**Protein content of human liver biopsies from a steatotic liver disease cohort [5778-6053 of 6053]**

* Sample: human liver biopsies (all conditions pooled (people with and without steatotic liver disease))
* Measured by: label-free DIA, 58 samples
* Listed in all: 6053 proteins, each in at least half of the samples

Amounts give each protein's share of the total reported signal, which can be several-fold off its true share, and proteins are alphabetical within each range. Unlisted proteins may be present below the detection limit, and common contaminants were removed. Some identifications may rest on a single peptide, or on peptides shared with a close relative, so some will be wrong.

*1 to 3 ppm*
* A2ML1
* AAGAB
* ABCA1
* ABHD4
* ACTB
* ADGRE5
* AFG2A
* AGAP3
* AKAP7
* ALG14
* ALOX5
* AMPD3
* ANKZF1
* APLP2
* APOBEC3F
* AQP1
* ARL5A
* ARNT
* ARV1
* ATG4C
* ATP6AP2
* ATP9B
* B4GALT7
* BCAT2
* BLOC1S3
* BLTP3A
* BOLA3
* BRAT1
* C12orf57
* CAAP1
* CALCRL
* CAMKK2
* CCDC12
* CD180
* CD68
* CEP170
* CHD2
* COA4
* COG8
* CRLF3
* CTU2
* CUSTOS
* CWC22
* DCAF5
* DCAF6
* DDX52
* DENND2D
* DENND4A
* DHPS
* DNAAF5
* DNASE1L3
* DOCK8
* DPH1
* DPH5
* DTD2
* DTNA
* DUS3L
* DUSP22
* DVL3
* EEF1AKMT1
* ENPP4
* EP300
* EPB41L1
* EPN2
* ERCC2
* ETFRF1
* EXOC3L2
* FAM169A
* FAM20A
* FBXL4
* FBXO4
* FCN1
* FGF2
* FKBP7
* FLYWCH2
* FOXK1
* FPGS
* FUNDC1
* FURIN
* FYB1
* FYB2
* GABARAPL2
* GABPA
* GBP7
* GCC1
* GCC2
* GPR107
* GTF2H2C
* GTF3C3
* GUCY1A1
* HERPUD1
* HEXIM2
* HLTF
* HOMER3
* HPF1
* HSPA12A
* HYAL1
* IBTK
* ICAM2
* ICOSLG
* IGHV1-45
* IGKV6-21
* INTS10
* INTS6
* IPO11
* KAT7
* KDM3B
* KLHDC7A
* KLHL22
* KRIT1
* KXD1
* LMBRD1
* MANBAL
* MAP3K7
* MARVELD2
* MAZ
* MBD3
* MCM2
* MCM3AP
* MCRIP2
* MDK
* MEAK7
* MED20
* MED24
* MFSD3
* MIB1
* MMACHC
* MORC3
* MRM2
* MROH1
* MRPL32
* MSR1
* MTRR
* MTUS1
* MYO1G
* NAA20
* NAA30
* NCF1
* NFKBIB
* NFX1
* NHEJ1
* NIBAN1
* NIPBL
* NKIRAS1
* NOP53
* NR2F2
* NRP2
* NSUN4
* PACS2
* PAG1
* PANK3
* PCNT
* PCSK6
* PEG10
* PHC2
* PI4K2B
* PIGN
* PJA2
* PLA2G12A
* PLCB2
* PLXDC2
* POLR1G
* POM121C/POM121
* PPIL2
* PPP1R11
* PPP3R1
* PPTC7
* PXK
* PYCR2
* RANBP9
* RBM12B
* RBM19
* RBM33
* RFX1
* RHBDD2
* RICTOR
* RIOX2
* RMND5A
* RNASEL
* RNLS
* RPAP1
* RRM1
* RRP15
* RSF1
* RWDD1
* RWDD4
* SCAF1
* SELENOS
* SEMA4G
* SEPTIN1
* SERAC1
* SERINC5
* SFN
* SGK2
* SH3PXD2B
* SLC25A19
* SLC2A10
* SLC35E1
* SLFN5
* SMC6
* SMG5
* SMPD1
* SNX24
* SOAT1
* SPAST
* SRD5A1
* SRD5A3
* ST3GAL1
* STAG1
* STK11IP
* STRBP
* STRN4
* STXBP1
* SURF6
* TACC1
* TAF10
* TAF4
* TAF9
* TARS3
* TBC1D1
* TBP
* TEFM
* THOC7
* TLR2
* TMEM161A
* TMEM87A
* TNFAIP8L2
* TOE1
* TP53BP1
* TP53INP2
* TPST1
* TRAF2
* TRIM33
* TRUB1
* TSC1
* TTC39C
* TYW5
* UBAP2
* UBR5
* UBTD2/UBTD1
* UCKL1
* UTP15
* UVRAG
* VPS37B
* WDFY2
* WDR45B
* WDR6
* XRCC4
* ZBTB8OS
* ZFX
* ZKSCAN1
* ZNF281
* ZNF330
* ZNF346
* ZNF622
* ZNF787

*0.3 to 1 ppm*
* ATF2
* BTAF1
* CDK12
* CNST
* CTSO
* DAAM1
* DDX20
* EHBP1L1
* EHMT1
* ENAH
* ENGASE
* H2AC20/H2AC18
* MAGIX
* RHCE/RHD
* SLC25A35
* SLC39A9
* TM4SF4
* TMEM62
* ZMYM3
* ZMYND8